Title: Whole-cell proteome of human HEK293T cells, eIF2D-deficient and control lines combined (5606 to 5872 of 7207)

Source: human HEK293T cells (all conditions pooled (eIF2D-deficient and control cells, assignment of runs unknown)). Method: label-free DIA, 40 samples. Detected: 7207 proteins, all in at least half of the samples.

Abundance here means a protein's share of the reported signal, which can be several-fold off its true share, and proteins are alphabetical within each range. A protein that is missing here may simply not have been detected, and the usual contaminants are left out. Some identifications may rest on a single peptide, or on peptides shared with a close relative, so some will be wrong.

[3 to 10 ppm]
Gene name	Name
ACADL	Long-chain specific acyl-CoA dehydrogenase, mitochondrial
ACOX3	Peroxisomal acyl-coenzyme A oxidase 3
ACTMAP	Actin maturation protease
ACTR3B	Actin-related protein 3B
ADCK1	AarF domain-containing protein kinase 1
ADNP2	Activity-dependent neuroprotector homeobox protein 2
AGPAT2	1-acyl-sn-glycerol-3-phosphate acyltransferase beta
AIG1	Androgen-induced gene 1 protein
AKT1	RAC-alpha serine/threonine-protein kinase
AMMECR1	Nuclear protein AMMECR1
AMPH	Amphiphysin
ANKMY2	Ankyrin repeat and MYND domain-containing protein 2
ANKRD27	Ankyrin repeat domain-containing protein 27
ANXA1	Annexin A1
AP3S2	AP-3 complex subunit sigma-2
APOE	Apolipoprotein E
ARHGAP8	Rho GTPase-activating protein 8
ARHGEF26	Rho guanine nucleotide exchange factor 26
ARHGEF6	Rho guanine nucleotide exchange factor 6
ASF1B	Histone chaperone ASF1B
ASH1L	Histone-lysine N-methyltransferase ASH1L
ASMTL	Probable bifunctional dTTP/UTP pyrophosphatase/methyltransferase protein
ASNSD1	Asparagine synthetase domain-containing protein 1
ASTE1	Single-strand DNA endonuclease ASTE1
ATG16L1	Autophagy-related protein 16-1
ATP7A	Copper-transporting ATPase 1
ATRN	Attractin
BORCS6	BLOC-1-related complex subunit 6
BRCA2	Breast cancer type 2 susceptibility protein
BRMS1	Breast cancer metastasis-suppressor 1
BRMS1L	Breast cancer metastasis-suppressor 1-like protein
BRSK2	Serine/threonine-protein kinase BRSK2
C1orf43	Protein C1orf43
C3	Complement C3
C5orf24	UPF0461 protein C5orf24
CCDC127	Coiled-coil domain-containing protein 127
CCP110	Centriolar coiled-coil protein of 110 kDa
CDCA7L	Cell division cycle-associated 7-like protein
CEP20	Centrosomal protein 20
CFAP410	Cilia- and flagella-associated protein 410
CINP	Cyclin-dependent kinase 2-interacting protein
CLCN5	H(+)/Cl(-) exchange transporter 5
CLK4	Dual specificity protein kinase CLK4
CLN8	Protein CLN8
COL18A1	Collagen alpha-1(XVIII) chain
COMMD7	COMM domain-containing protein 7
CORO1A	Coronin-1A
CRTC3	CREB-regulated transcription coactivator 3
CYB5D2	Neuferricin
DCAF5	DDB1- and CUL4-associated factor 5
DENND10	DENN domain-containing protein 10
DERPC	Decreased expression in renal and prostate cancer protein
DMAC1	Distal membrane-arm assembly complex protein 1
DNAAF2	Protein kintoun
DNAJC16	DnaJ homolog subfamily C member 16
DPP8	Dipeptidyl peptidase 8
DTNA	Dystrobrevin alpha
DUSP9	Dual specificity protein phosphatase 9
E2F3/E2F2	Transcription factor E2F3
ECT2	Protein ECT2
EEF1AKMT1	EEF1A lysine methyltransferase 1
EEF1AKMT2	EEF1A lysine methyltransferase 2
EFR3A	Protein EFR3 homolog A
ELOVL4	Very long chain fatty acid elongase 4
EML2	Echinoderm microtubule-associated protein-like 2
ENOSF1	Mitochondrial enolase superfamily member 1
EXO1	Exonuclease 1
FADS2	Acyl-CoA 6-desaturase
FHIP1B	FHF complex subunit HOOK-interacting protein 1B
GEMIN8	Gem-associated protein 8
GGPS1	Geranylgeranyl pyrophosphate synthase
GNAZ	Guanine nucleotide-binding protein G(z) subunit alpha
GNB4	Guanine nucleotide-binding protein subunit beta-4
GOLM2	Protein GOLM2
GON4L	GON-4-like protein
GPN2	GPN-loop GTPase 2
GSN	Gelsolin
GTF2E2	Transcription initiation factor IIE subunit beta
GUCY1B1	Guanylate cyclase soluble subunit beta-1
HABP4	Intracellular hyaluronan-binding protein 4
HDAC8	Histone deacetylase 8
HELB	DNA helicase B
HID1	Protein HID1
HJURP	Holliday junction recognition protein
HMBOX1	Homeobox-containing protein 1
HMGA2	High mobility group protein HMGI-C
HSPA2	Heat shock-related 70 kDa protein 2
IFNGR1	Interferon gamma receptor 1
IFT140	Intraflagellar transport protein 140 homolog
IFT46	Intraflagellar transport protein 46 homolog
IFT81	Intraflagellar transport protein 81 homolog
ING2	Inhibitor of growth protein 2
INO80B	INO80 complex subunit B
INPP1	Inositol polyphosphate 1-phosphatase
IREB2	Iron-responsive element-binding protein 2
ISL1	Insulin gene enhancer protein ISL-1
ITM2B	Integral membrane protein 2B
ITPRID2	Protein ITPRID2
ITPRIP	Inositol 1,4,5-trisphosphate receptor-interacting protein
ITSN2	Intersectin-2
JMJD4	2-oxoglutarate and iron-dependent oxygenase JMJD4
KBTBD11	Kelch repeat and BTB domain-containing protein 11
KBTBD6/KBTBD7	Kelch repeat and BTB domain-containing protein 6
KCTD1	BTB/POZ domain-containing protein KCTD1
KIRREL1	Kin of IRRE-like protein 1
KLC4	Kinesin light chain 4
KLHL15	Kelch-like protein 15
KMT2B	Histone-lysine N-methyltransferase 2B
L3MBTL3	Lethal(3)malignant brain tumor-like protein 3
LDB1	LIM domain-binding protein 1
LDLRAP1	Low density lipoprotein receptor adapter protein 1
LEF1	Lymphoid enhancer-binding factor 1
LIX1L	LIX1-like protein
LMBRD2	G-protein coupled receptor-associated protein LMBRD2
LPCAT4	Lysophospholipid acyltransferase LPCAT4
LRIG1	Leucine-rich repeats and immunoglobulin-like domains protein 1
MAGI3	Membrane-associated guanylate kinase, WW and PDZ domain-containing protein 3
MAN1A1	Mannosyl-oligosaccharide 1,2-alpha-mannosidase IA
MAP3K2	Mitogen-activated protein kinase kinase kinase 2
MAPK12	Mitogen-activated protein kinase 12
MAPK8	Mitogen-activated protein kinase 8
MBD1	Methyl-CpG-binding domain protein 1
MBLAC2	Acyl-coenzyme A thioesterase MBLAC2
MCM9	DNA helicase MCM9
MCRIP2	MAPK regulated corepressor interacting protein 2
MCRS1	Microspherule protein 1
MECOM/PRDM16	Histone-lysine N-methyltransferase MECOM
MED13	Mediator of RNA polymerase II transcription subunit 13
MED19	Mediator of RNA polymerase II transcription subunit 19
MEIS2	Homeobox protein Meis2
MIB1	E3 ubiquitin-protein ligase MIB1
MIDEAS	Mitotic deacetylase-associated SANT domain protein
MIER3	Mesoderm induction early response protein 3
MIF4GD	MIF4G domain-containing protein
MIGA2	Mitoguardin 2
MKNK1	MAP kinase-interacting serine/threonine-protein kinase 1
MLST8	Target of rapamycin complex subunit LST8
MRGBP	MRG/MORF4L-binding protein
MRM2	rRNA methyltransferase 2, mitochondrial
MTMR9	Myotubularin-related protein 9
NAA38	N-alpha-acetyltransferase 38, NatC auxiliary subunit
NAV1	Neuron navigator 1
NBEA	Neurobeachin
NEK4	Serine/threonine-protein kinase Nek4
NFATC3	Nuclear factor of activated T-cells, cytoplasmic 3
NOPCHAP1	NOP protein chaperone 1
NPHP3	Nephrocystin-3
NRM	Nurim
NSL1	Kinetochore-associated protein NSL1 homolog
NSMF	NMDA receptor synaptonuclear signaling and neuronal migration factor
NSRP1	Nuclear speckle splicing regulatory protein 1
OTUD3	OTU domain-containing protein 3
PAG1	Phosphoprotein associated with glycosphingolipid-enriched microdomains 1
PAN3	PAN2-PAN3 deadenylation complex subunit PAN3
PARD6B	Partitioning defective 6 homolog beta
PAX6	Paired box protein Pax-6
PDPK1	3-phosphoinositide-dependent protein kinase 1
PEX10	Peroxisome biogenesis factor 10
PGAP4	GPI-N-acetylgalactosamine transferase PGAP4
PGM2L1	Glucose 1,6-bisphosphate synthase
PICK1	PRKCA-binding protein
PIGA	Phosphatidylinositol N-acetylglucosaminyltransferase subunit A
PIK3R1	Phosphatidylinositol 3-kinase regulatory subunit alpha
PIP4K2B	Phosphatidylinositol 5-phosphate 4-kinase type-2 beta
PKP4	Plakophilin-4
PLEKHA3	Pleckstrin homology domain-containing family A member 3
PLEKHA7	Pleckstrin homology domain-containing family A member 7
POGK	Pogo transposable element with KRAB domain
POP5	Ribonuclease P/MRP protein subunit POP5
PPCDC	Phosphopantothenoylcysteine decarboxylase
PPP1R13B	Apoptosis-stimulating of p53 protein 1
PPP1R13L	RelA-associated inhibitor
PPP1R2/PPP1R2B	Protein phosphatase inhibitor 2
PPP1R21	Protein phosphatase 1 regulatory subunit 21
PPP2R5A	Serine/threonine-protein phosphatase 2A 56 kDa regulatory subunit alpha isoform
PRELID3B	PRELI domain containing protein 3B
PRR14	Proline-rich protein 14
PTPRS	Receptor-type tyrosine-protein phosphatase S
PTPRU	Receptor-type tyrosine-protein phosphatase U
PTS	6-pyruvoyl tetrahydrobiopterin synthase
PXMP2	Peroxisomal membrane protein 2
R3HCC1	R3H and coiled-coil domain-containing protein 1
R3HDM4	R3H domain-containing protein 4
RAB32	Ras-related protein Rab-32
RAB40C	Ras-related protein Rab-40C
RAD17	Cell cycle checkpoint protein RAD17
RAI1	Retinoic acid-induced protein 1
RANBP6	Ran-binding protein 6
RCOR3	REST corepressor 3
REEP3	Receptor expression-enhancing protein 3
REPS2/REPS1	RalBP1-associated Eps domain-containing protein 2
RNF10	E3 ubiquitin-protein ligase RNF10
RNF167	E3 ubiquitin-protein ligase RNF167
RNF169	E3 ubiquitin-protein ligase RNF169
RP9	Retinitis pigmentosa 9 protein
RPS26	Small ribosomal subunit protein eS26
RTN1	Reticulon-1
SALL1	Sal-like protein 1
SCAMP1	Secretory carrier-associated membrane protein 1
SDC2	Syndecan-2
SEL1L	Protein sel-1 homolog 1
SELENOM	Selenoprotein M
SERAC1	Protein SERAC1
SERPINF1	Pigment epithelium-derived factor
SETX	Probable helicase senataxin
SGCB	Beta-sarcoglycan
SLC30A5	Proton-coupled zinc antiporter SLC30A5
SLC30A6	Zinc transporter 6
SLC35F2	Solute carrier family 35 member F2
SLC39A11	Zinc transporter ZIP11
SLC39A6	Zinc transporter ZIP6
SMCR8	Guanine nucleotide exchange protein SMCR8
SMURF2	E3 ubiquitin-protein ligase SMURF2
SNX11	Sorting nexin-11
SS18	Protein SSXT
STIM2	Stromal interaction molecule 2
STXBP5	Syntaxin-binding protein 5
SUMF1	Formylglycine-generating enzyme
SUPT3H	Transcription initiation protein SPT3 homolog
SUPT7L	STAGA complex 65 subunit gamma
TICRR	Treslin
TJAP1	Tight junction-associated protein 1
TLK1	Serine/threonine-protein kinase tousled-like 1
TM2D1	TM2 domain-containing protein 1
TMEM102	Transmembrane protein 102
TMEM168	Transmembrane protein 168
TMEM183A	Transmembrane protein 183A
TMEM35B	Transmembrane protein 35B
TMEM39B	Transmembrane protein 39B
TMOD1	Tropomodulin-1
TMPPE	Transmembrane protein with metallophosphoesterase domain
TMT1B	Thiol S-methyltransferase TMT1B
TMUB2	Transmembrane and ubiquitin-like domain-containing protein 2
TRAPPC10	Trafficking protein particle complex subunit 10
TRAPPC2/TRAPPC2B	Trafficking protein particle complex subunit 2
TRAPPC5	Trafficking protein particle complex subunit 5
TRIT1	tRNA dimethylallyltransferase
TRPC4AP	Short transient receptor potential channel 4-associated protein
TSC22D1	TSC22 domain family protein 1
TSC22D4	TSC22 domain family protein 4
TTC33	Tetratricopeptide repeat protein 33
TULP3	Tubby-related protein 3
TUT1	Speckle targeted PIP5K1A-regulated poly(A) polymerase
TYSND1	Peroxisomal leader peptide-processing protease
TYW1B/TYW1	S-adenosyl-L-methionine-dependent tRNA 4-demethylwyosine synthase TYW1B
TYW3	tRNA wybutosine-synthesizing protein 3 homolog
USP32	Ubiquitin carboxyl-terminal hydrolase 32
USP33	Ubiquitin carboxyl-terminal hydrolase 33
VANGL1	Vang-like protein 1
VGLL4	Transcription cofactor vestigial-like protein 4
VHL	von Hippel-Lindau disease tumor suppressor
VPS33B	Vacuolar protein sorting-associated protein 33B
WDR13	WD repeat-containing protein 13
WDR19	WD repeat-containing protein 19
WDR59	GATOR2 complex protein WDR59
WLS	Protein wntless homolog
WNK2	Serine/threonine-protein kinase WNK2
XIAP	E3 ubiquitin-protein ligase XIAP
YIPF3	Protein YIPF3
ZCCHC7	Zinc finger CCHC domain-containing protein 7
ZEB1	Zinc finger E-box-binding homeobox 1
ZFP36L2	mRNA decay activator protein ZFP36L2
ZFYVE1	Zinc finger FYVE domain-containing protein 1
ZHX2	Zinc fingers and homeoboxes protein 2
ZNF292	Zinc finger protein 292
ZNF445	Zinc finger protein 445
ZNF770	Zinc finger protein 770